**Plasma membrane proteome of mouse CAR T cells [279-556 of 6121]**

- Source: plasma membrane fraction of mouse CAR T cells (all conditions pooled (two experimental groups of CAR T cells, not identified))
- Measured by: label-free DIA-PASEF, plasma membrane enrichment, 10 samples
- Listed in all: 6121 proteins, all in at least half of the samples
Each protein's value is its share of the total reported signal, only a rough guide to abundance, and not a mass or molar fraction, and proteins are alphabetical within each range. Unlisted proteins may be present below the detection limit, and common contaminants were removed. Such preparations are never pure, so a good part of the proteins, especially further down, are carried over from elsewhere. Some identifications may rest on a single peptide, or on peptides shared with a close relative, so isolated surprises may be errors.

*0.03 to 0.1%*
gene_name	protein_name	annotated_in
Abcb1b	ATP-dependent translocase ABCB1	cell membrane and apical cell membrane
Acaa1a	3-ketoacyl-CoA thiolase A, peroxisomal	peroxisome
Acot9	Acyl-coenzyme A thioesterase 9, mitochondrial	mitochondrion
Acox3	Peroxisomal acyl-coenzyme A oxidase 3	peroxisome
Adam10	Disintegrin and metalloproteinase domain-containing protein 10	cell membrane and Golgi
Adam17	Disintegrin and metalloproteinase domain-containing protein 17	cell membrane and secreted
Ak2	Adenylate kinase 2, mitochondrial	mitochondrion
Aldoa	Fructose-bisphosphate aldolase A	cytoplasm and myofibril
Alg5	Dolichyl-phosphate beta-glucosyltransferase	endoplasmic reticulum
Anp32a	Acidic leucine-rich nuclear phosphoprotein 32 family member A	nucleus and cytoplasm
Anp32e	Acidic leucine-rich nuclear phosphoprotein 32 family member E	cytoplasm and nucleus
Anxa2	Annexin A2	secreted and extracellular space
Arl8a	ADP-ribosylation factor-like protein 8A	late endosome membrane and lysosome
Arpc1b	Actin-related protein 2/3 complex subunit 1B	cytoplasm and cytoskeleton
Arpc2	Actin-related protein 2/3 complex subunit 2	cytoplasm and cytoskeleton
Asns	Asparagine synthetase [glutamine-hydrolyzing]	
Atl3	Atlastin-3	endoplasmic reticulum
Atp2b1	Plasma membrane calcium-transporting ATPase 1	cell membrane and basolateral cell membrane
Atp2b4	Plasma membrane calcium-transporting ATPase 4	membrane and cell projection
Atp5pd	ATP synthase peripheral stalk subunit d, mitochondrial	mitochondrion
Bcap31	B-cell receptor-associated protein 31	endoplasmic reticulum
Bcat2	Branched-chain-amino-acid aminotransferase, mitochondrial	mitochondrion
Bdh1	D-beta-hydroxybutyrate dehydrogenase, mitochondrial	mitochondrion
Bst2	Bone marrow stromal antigen 2	Golgi and cell membrane
Bzw1	eIF5-mimic protein 2	
C1qbp	Complement component 1 Q subcomponent-binding protein, mitochondrial	mitochondrion and nucleus
Cap1	Adenylyl cyclase-associated protein 1	cell membrane
Capza2	F-actin-capping protein subunit alpha-2	
Cat	Catalase	peroxisome
Cbx3	Chromobox protein homolog 3	nucleus
Cd160	CD160 antigen	cell membrane and secreted
Cd37	Leukocyte antigen CD37	cell membrane
Cd38	ADP-ribosyl cyclase/cyclic ADP-ribose hydrolase 1	membrane
Cd3e	T-cell surface glycoprotein CD3 epsilon chain	cell membrane
Cd3g	T-cell surface glycoprotein CD3 gamma chain	membrane
Clec2d	C-type lectin domain family 2 member D	cell membrane
Cmtm7	CKLF-like MARVEL transmembrane domain-containing protein 7	membrane
Cnnm4	Metal transporter CNNM4	cell membrane
Cnpy2	Protein canopy homolog 2	endoplasmic reticulum
Cox4i1	Cytochrome c oxidase subunit 4 isoform 1, mitochondrial	mitochondrion
Cox5a	Cytochrome c oxidase subunit 5A, mitochondrial	mitochondrion
Creld2	Protein disulfide isomerase Creld2	endoplasmic reticulum
Cse1l	Exportin-2	cytoplasm and nucleus
Ctsd	Cathepsin D	lysosome and melanosome
Ddost	Dolichyl-diphosphooligosaccharide--protein glycosyltransferase 48 kDa subunit	endoplasmic reticulum
Ddx39a	ATP-dependent RNA helicase DDX39A	nucleus and cytoplasm
Dlat	Dihydrolipoyllysine-residue acetyltransferase component of pyruvate dehydrogenase complex, mitochondrial	mitochondrion
Dlst	Dihydrolipoyllysine-residue succinyltransferase component of 2-oxoglutarate dehydrogenase complex, mitochondrial	mitochondrion and nucleus
Dut	Deoxyuridine 5'-triphosphate nucleotidohydrolase	nucleus
Eci1	Enoyl-CoA delta isomerase 1, mitochondrial	mitochondrion
Efhd2	EF-hand domain-containing protein D2	membrane raft
Eif5a	Eukaryotic translation initiation factor 5A-1	cytoplasm and nucleus
ENSEMBL:ENSBTAP00000007350		
ENSEMBL:ENSBTAP00000018574		
ENSEMBL:ENSBTAP00000024146		
Etfb	Electron transfer flavoprotein subunit beta	mitochondrion
Fam162a	Protein FAM162A	mitochondrion
Fcrl6	Fc receptor-like protein 6	cell membrane
Fmnl1	Formin-like protein 1	cytoplasm and cell membrane
Fyn	Tyrosine-protein kinase Fyn	cytoplasm and nucleus
Gart	Trifunctional purine biosynthetic protein adenosine-3	
Gfm1	Elongation factor G, mitochondrial	mitochondrion
Gimap4	GTPase IMAP family member 4	cytoplasm and cytosol
Gna13	Guanine nucleotide-binding protein subunit alpha-13	membrane and melanosome
Gnai3	Guanine nucleotide-binding protein G(i) subunit alpha-3	cytoplasm and cell membrane
Gpr171	G-protein coupled receptor 171	cell membrane
Gsn	Gelsolin	cytoplasm and cytoskeleton
H1-1	Histone H1.1	nucleus and chromosome
H1-5	Histone H1.5	nucleus and chromosome
H2-Q10	H-2 class I histocompatibility antigen, Q10 alpha chain	membrane
H3-5/H3c1/H3c2/…	Histone H3.3C	nucleus and chromosome
H6pd	GDH/6PGL endoplasmic bifunctional protein	endoplasmic reticulum
Hadha	Trifunctional enzyme subunit alpha, mitochondrial	mitochondrion
Hadhb	Trifunctional enzyme subunit beta, mitochondrial	mitochondrion and endoplasmic reticulum
Hk1	Hexokinase-1	mitochondrion and cytoplasm
Hk2	Hexokinase-2	mitochondrion and cytoplasm
Hmgb1	High mobility group protein B1	nucleus and cytoplasm
Hmgb2	High mobility group protein B2	nucleus and chromosome
Hmgcs1	Hydroxymethylglutaryl-CoA synthase, cytoplasmic	cytoplasm
Hnrnpa3	Heterogeneous nuclear ribonucleoprotein A3	nucleus
Hnrnpu	Heterogeneous nuclear ribonucleoprotein U	nucleus and chromosome
Hsd17b10	3-hydroxyacyl-CoA dehydrogenase type-2	mitochondrion
Hsd17b12	Very-long-chain 3-oxoacyl-CoA reductase	endoplasmic reticulum
Iars2	Isoleucine--tRNA ligase, mitochondrial	mitochondrion
Icam2	Intercellular adhesion molecule 2	membrane and cell projection
Icos	Inducible T-cell costimulator	cell membrane
Icoslg	ICOS ligand	cell membrane
Idh3a	Isocitrate dehydrogenase [NAD] subunit alpha, mitochondrial	mitochondrion
Idh3g	Isocitrate dehydrogenase [NAD] subunit gamma 1, mitochondrial	mitochondrion
Ifitm2	Interferon-induced transmembrane protein 2	cell membrane and lysosome
Il12rb1	Interleukin-12 receptor subunit beta-1	membrane
Il18r1	Interleukin-18 receptor 1	membrane
Il2rg	Cytokine receptor common subunit gamma	cell membrane and cell surface
Il3ra	Interleukin-3 receptor subunit alpha	cell membrane and endomembrane system
Insr	Insulin receptor	cell membrane and recycling endosome membrane
Ipo7	Importin-7	cytoplasm and nucleus
Irgm1	Immunity-related GTPase family M protein 1	Golgi and cell membrane
Itga4	Integrin alpha-4	membrane
Itm2b	Integral membrane protein 2B	Golgi and cell membrane
Jaml	Junctional adhesion molecule-like	cell membrane and cell junction
Lap3	Cytosol aminopeptidase	cytoplasm
Lbr	Delta(14)-sterol reductase LBR	nucleus and cytoplasm
Lck	Proto-oncogene tyrosine-protein kinase LCK	cell membrane and cytoplasm
Lman1	Protein ERGIC-53	endoplasmic reticulum and Golgi
Lrpap1	Alpha-2-macroglobulin receptor-associated protein	rough endoplasmic reticulum lumen and endoplasmic reticulum
Lrrc59	Leucine-rich repeat-containing protein 59	microsome membrane and endoplasmic reticulum
Lsp1	Lymphocyte-specific protein 1	cell membrane
Mcm3	DNA replication licensing factor MCM3	nucleus and chromosome
Mpdu1	Mannose-P-dolichol utilization defect 1 protein	membrane
Mrpl12	Large ribosomal subunit protein bL12m	mitochondrion
Mtco2	Cytochrome c oxidase subunit 2	mitochondrion
Mthfd2	Bifunctional methylenetetrahydrofolate dehydrogenase/cyclohydrolase, mitochondrial	mitochondrion
Nars1	Asparagine--tRNA ligase, cytoplasmic	cytoplasm
Nomo1	BOS complex subunit NOMO1	endoplasmic reticulum
Notch2	Neurogenic locus notch homolog protein 2	cell membrane and nucleus
Nsdhl	Sterol-4-alpha-carboxylate 3-dehydrogenase, decarboxylating	endoplasmic reticulum and lipid droplet
Nt5e	5'-nucleotidase	cell membrane
Nup85	Nuclear pore complex protein Nup85	nucleus and nuclear pore complex
Nup93	Nuclear pore complex protein Nup93	nucleus and nuclear pore complex
Ogdh	2-oxoglutarate dehydrogenase complex component E1	mitochondrion and nucleus
Pcbp2	Poly(rC)-binding protein 2	nucleus and cytoplasm
Pdha1	Pyruvate dehydrogenase E1 component subunit alpha, somatic form, mitochondrial	mitochondrion
Pecam1	Platelet endothelial cell adhesion molecule	cell membrane and membrane raft
Pfas	Phosphoribosylformylglycinamidine synthase	cytoplasm
Pfkl	ATP-dependent 6-phosphofructokinase, liver type	cytoplasm
Pgam1	Phosphoglycerate mutase 1	
Pgk1	Phosphoglycerate kinase 1	cytoplasm and cytosol
Pgrmc1	Membrane-associated progesterone receptor component 1	microsome membrane and endoplasmic reticulum
Pitrm1	Presequence protease, mitochondrial	mitochondrion
Plch1	1-phosphatidylinositol 4,5-bisphosphate phosphodiesterase eta-1	cytoplasm and membrane
Plp1	Myelin proteolipid protein	cell membrane and myelin membrane
Por	NADPH--cytochrome P450 reductase	endoplasmic reticulum
Prdx4	Peroxiredoxin-4	cytoplasm and endoplasmic reticulum
Prdx5	Peroxiredoxin-5, mitochondrial	mitochondrion and cytoplasm
Ptges3	Prostaglandin E synthase 3	cytoplasm
Ptpra	Receptor-type tyrosine-protein phosphatase alpha	cell membrane and cell junction
Ptpre	Receptor-type tyrosine-protein phosphatase epsilon	cell membrane and cytoplasm
Q8C708	Transmembrane protein C16orf54 homolog	membrane
Rab1b	Ras-related protein Rab-1B	cytoplasm and membrane
Rab27a	Ras-related protein Rab-27A	membrane and melanosome
Rac2	Ras-related C3 botulinum toxin substrate 2	cytoplasm and membrane
Ran	GTP-binding nuclear protein Ran	nucleus and cytoplasm
Rdx	Radixin	cell membrane and cytoplasm
Rpl23	Large ribosomal subunit protein uL14	cytoplasm
Rpl27a	Large ribosomal subunit protein uL15	cytoplasm
Rpn2	Dolichyl-diphosphooligosaccharide--protein glycosyltransferase subunit 2	endoplasmic reticulum
Rps11	Small ribosomal subunit protein uS17	cytoplasm and nucleus
Rps13	Small ribosomal subunit protein uS15	cytoplasm and nucleus
Rps16	Small ribosomal subunit protein uS9	cytoplasm and nucleus
Rps18	Small ribosomal subunit protein uS13	cytoplasm
Rps2	Small ribosomal subunit protein uS5	cytoplasm and nucleus
Rps20	Small ribosomal subunit protein uS10	cytoplasm
Rps25	Small ribosomal subunit protein eS25	cytoplasm
Rps27	Small ribosomal subunit protein eS27	cytoplasm and nucleus
Rps28	Small ribosomal subunit protein eS28	cytoplasm and cytosol
Rps3a	Small ribosomal subunit protein eS1	cytoplasm and nucleus
Rps6	Small ribosomal subunit protein eS6	cytoplasm and nucleus
Rpsa	Small ribosomal subunit protein uS2	cell membrane and cytoplasm
Rras	Ras-related protein R-Ras	cell membrane
Rtn3	Reticulon-3	endoplasmic reticulum and Golgi
Rtn4	Reticulon-4	endoplasmic reticulum and cell membrane
Ruvbl1	RuvB-like 1	nucleus and nucleoplasm
Ruvbl2	RuvB-like 2	nucleus and nucleoplasm
S100a6	Protein S100-A6	nucleus and cytoplasm
Scp2	Sterol carrier protein 2	cytoplasm and peroxisome
Sdhb	Succinate dehydrogenase [ubiquinone] iron-sulfur subunit, mitochondrial	mitochondrion
Sec61a1	Protein transport protein Sec61 subunit alpha isoform 1	endoplasmic reticulum
Sec61b	Protein transport protein Sec61 subunit beta	endoplasmic reticulum
Sema7a	Semaphorin-7A	cell membrane
Serbp1	SERPINE1 mRNA-binding protein 1	cytoplasm and nucleus
Sil1	Nucleotide exchange factor SIL1	endoplasmic reticulum
Slamf1	Signaling lymphocytic activation molecule	cell membrane
Slc31a1	High affinity copper uptake protein 1	cell membrane and early endosome membrane
Slc39a10	Zinc transporter ZIP10	cell membrane and apical cell membrane
Slc39a6	Zinc transporter ZIP6	cell membrane and cell projection
Spcs1	Signal peptidase complex subunit 1	endoplasmic reticulum
Srp68	Signal recognition particle subunit SRP68	cytoplasm and nucleus
Ssr1	Translocon-associated protein subunit alpha	endoplasmic reticulum
Sting1	Stimulator of interferon genes protein	endoplasmic reticulum and cytoplasm
Sub1	Activated RNA polymerase II transcriptional coactivator p15	nucleus
Suclg1	Succinate--CoA ligase [ADP/GDP-forming] subunit alpha, mitochondrial	mitochondrion
Suclg2	Succinate--CoA ligase [GDP-forming] subunit beta, mitochondrial	mitochondrion
Surf4	Surfeit locus protein 4	endoplasmic reticulum and Golgi
Tap2	Antigen peptide transporter 2	endoplasmic reticulum
Tgfb1	Transforming growth factor beta-1 proprotein	secreted and extracellular space
Tgfbr2	TGF-beta receptor type-2	cell membrane and membrane raft
Timm44	Mitochondrial import inner membrane translocase subunit TIM44	mitochondrion
Timm50	Mitochondrial import inner membrane translocase subunit TIM50	mitochondrion
Tkt	Transketolase	
Tln1	Talin-1	cell projection and ruffle membrane
Tm9sf2	Transmembrane 9 superfamily member 2	endosome membrane and Golgi
Tmed5	Transmembrane emp24 domain-containing protein 5	endoplasmic reticulum and Golgi
Tmem30a	Cell cycle control protein 50A	membrane and cell membrane
Tmod3	Tropomodulin-3	cytoplasm and cytoskeleton
Tmpo	Lamina-associated polypeptide 2, isoforms beta/delta/epsilon/gamma	nucleus and chromosome
Tmx1	Thioredoxin-related transmembrane protein 1	endoplasmic reticulum and mitochondrion
Tmx3	Protein disulfide-isomerase TMX3	endoplasmic reticulum
Tnfrsf10b	Tumor necrosis factor receptor superfamily member 10B	membrane
Tnfrsf1b	Tumor necrosis factor receptor superfamily member 1B	membrane
Tpr	Nucleoprotein TPR	nucleus and nuclear pore complex
Trpv2	Transient receptor potential cation channel subfamily V member 2	cell membrane and cytoplasm
Tuba3a	Tubulin alpha-3 chain	cytoplasm and cytoskeleton
Tubb6	Tubulin beta-6 chain	cytoplasm and cytoskeleton
Uqcrc2	Cytochrome b-c1 complex subunit 2, mitochondrial	mitochondrion
Uqcrfs1	Cytochrome b-c1 complex subunit Rieske, mitochondrial	mitochondrion
Usp34	Ubiquitin carboxyl-terminal hydrolase 34	
Vcp	Transitional endoplasmic reticulum ATPase	cytoplasm and cytosol
Ywhaz	14-3-3 protein zeta/delta	cytoplasm and melanosome
Zap70	Tyrosine-protein kinase ZAP-70	cytoplasm and cell membrane

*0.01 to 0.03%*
gene_name	protein_name	annotated_in
Acot7	Cytosolic acyl coenzyme A thioester hydrolase	cytoplasm and cytosol
Acsl4	Long-chain-fatty-acid--CoA ligase 4	mitochondrion and peroxisome
Ak3	GTP:AMP phosphotransferase AK3, mitochondrial	mitochondrion
Arf3/Arf1	ADP-ribosylation factor 3	Golgi and cytoplasm
Ass1	Argininosuccinate synthase	cytoplasm and cytosol
Bcl2	Apoptosis regulator Bcl-2	mitochondrion and nucleus
Calm1/Calm2/Calm3	Calmodulin-1	cytoplasm and cytoskeleton
Cd55	Complement decay-accelerating factor, GPI-anchored	cell membrane
Cd80	T-lymphocyte activation antigen CD80	cell membrane
Cyp51a1	Lanosterol 14-alpha demethylase	endoplasmic reticulum and microsome membrane
Dars1	Aspartate--tRNA ligase, cytoplasmic	cytoplasm
Dock10	Dedicator of cytokinesis protein 10	nucleus and cytoplasm
Dync1h1	Cytoplasmic dynein 1 heavy chain 1	cytoplasm and cytoskeleton
Eif3c	Eukaryotic translation initiation factor 3 subunit C	cytoplasm
Eprs1	Bifunctional glutamate/proline--tRNA ligase	cytoplasm and cytosol
Esyt2	Extended synaptotagmin-2	cell membrane and endoplasmic reticulum
Etfa	Electron transfer flavoprotein subunit alpha, mitochondrial	mitochondrion
Fkbp8	Peptidyl-prolyl cis-trans isomerase FKBP8	mitochondrion
Fth1	Ferritin heavy chain	cytoplasm and cytoplasmic vesicle
Ftl1	Ferritin light chain 1	cytoplasm and cytoplasmic vesicle
Gimap5	GTPase IMAP family member 5	lysosome and endosome
H1-4	Histone H1.4	nucleus and chromosome
H2-Aa	H-2 class II histocompatibility antigen, A-B alpha chain	membrane
Hccs	Holocytochrome c-type synthase	mitochondrion and membrane
Hnrnpc	Heterogeneous nuclear ribonucleoproteins C1/C2	nucleus
Hnrnpm	Heterogeneous nuclear ribonucleoprotein M	nucleus
Il27ra	Interleukin-27 receptor subunit alpha	membrane
Iqgap1	Ras GTPase-activating-like protein IQGAP1	cell membrane and nucleus
Lrp8	Low-density lipoprotein receptor-related protein 8	cell membrane and secreted
Lrrc32	Transforming growth factor beta activator LRRC32	cell membrane and cell surface
Lrrc8c	Volume-regulated anion channel subunit LRRC8C	cell membrane and endoplasmic reticulum
Mat2a	S-adenosylmethionine synthase isoform type-2	
Nap1l1	Nucleosome assembly protein 1-like 1	nucleus and cytoplasm
Nfu1	NFU1 iron-sulfur cluster scaffold homolog, mitochondrial	mitochondrion and cytoplasm
Nme2	Nucleoside diphosphate kinase B	cytoplasm and cell projection
Npm3	Nucleoplasmin-3	nucleus and nucleolus
Pabpc1	Polyadenylate-binding protein 1	cytoplasm and stress granule
Pcna	Proliferating cell nuclear antigen	nucleus
Pdcd6ip	Programmed cell death 6-interacting protein	cytoplasm and cytosol
Per3	Period circadian protein homolog 3	cytoplasm and nucleus
Phb1	Prohibitin 1	mitochondrion and nucleus
Plec	Plectin	cytoplasm and cytoskeleton
Plekhh1	Pleckstrin homology domain-containing family H member 1	
Pmpcb	Mitochondrial-processing peptidase subunit beta	mitochondrion
Ppp6r1	Serine/threonine-protein phosphatase 6 regulatory subunit 1	cytoplasm
Ptprj	Receptor-type tyrosine-protein phosphatase eta	cell membrane and cell projection
Rab21	Ras-related protein Rab-21	endoplasmic reticulum and Golgi
Rab3d	Ras-related protein Rab-3D	cell membrane
Rab8b	Ras-related protein Rab-8B	cell membrane and cytoplasmic vesicle
Rpl10	Large ribosomal subunit protein uL16	cytoplasm
Rpl11	Large ribosomal subunit protein uL5	nucleus and nucleolus
Rpl4	Large ribosomal subunit protein uL4	cytoplasm
Rps5	Small ribosomal subunit protein uS7	cytoplasm and nucleus
S100a4	Protein S100-A4	secreted and nucleus
Sec22b	Vesicle-trafficking protein SEC22b	endoplasmic reticulum and Golgi
Sec61g	Protein transport protein Sec61 subunit gamma	endoplasmic reticulum
Slc25a4	ADP/ATP translocase 1	mitochondrion and membrane
Srrm2	Serine/arginine repetitive matrix protein 2	nucleus
Srsf3	Serine/arginine-rich splicing factor 3	nucleus and cytoplasm
Sucla2	Succinate--CoA ligase [ADP-forming] subunit beta, mitochondrial	mitochondrion
Tm9sf3	Transmembrane 9 superfamily member 3	membrane
Tmed9	Transmembrane emp24 domain-containing protein 9	endoplasmic reticulum and Golgi
Tnfrsf4	Tumor necrosis factor receptor superfamily member 4	membrane
Tnpo1	Transportin-1	cytoplasm and nucleus
Tor1aip1	Torsin-1A-interacting protein 1	nucleus
Txn	Thioredoxin	nucleus and cytoplasm
Vapa	Vesicle-associated membrane protein-associated protein A	endoplasmic reticulum and cell membrane
Xpo1	Exportin-1	cytoplasm and nucleus
Zmpste24	CAAX prenyl protease 1 homolog	endoplasmic reticulum and nucleus